## A0A4D5RAB6 (Elongation factor 1-alpha 1), Homo sapiens

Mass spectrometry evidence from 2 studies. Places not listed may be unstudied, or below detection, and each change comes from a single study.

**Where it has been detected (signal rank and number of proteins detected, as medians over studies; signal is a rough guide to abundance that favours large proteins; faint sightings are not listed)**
KCNR cells [#33 of 8700 (1 study)]
SEM cells [#35 of 8100 (1 study)]
Mast97 cells [#39 of 8700 (1 study)]
MAST109 cells [#41 of 8700 (1 study)]